**BIG4 – Brefeldin A-inhibited guanine nucleotide-exchange protein 4 in Arabidopsis thaliana [F4JN05]**

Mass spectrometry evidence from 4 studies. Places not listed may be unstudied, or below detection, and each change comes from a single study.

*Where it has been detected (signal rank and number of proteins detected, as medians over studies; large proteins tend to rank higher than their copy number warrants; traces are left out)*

- root: rank 2800 of 7600 (3 studies, 2600 to 5400)

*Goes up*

- nitrogen starvation vs control with nitrogen [Arabidopsis thaliana Col-0 plants]: 2.6-fold (n=4)
- nitrogen starvation vs control with nitrogen, in atg5 knockout [Arabidopsis thaliana plants]: 1.5-fold (n=4)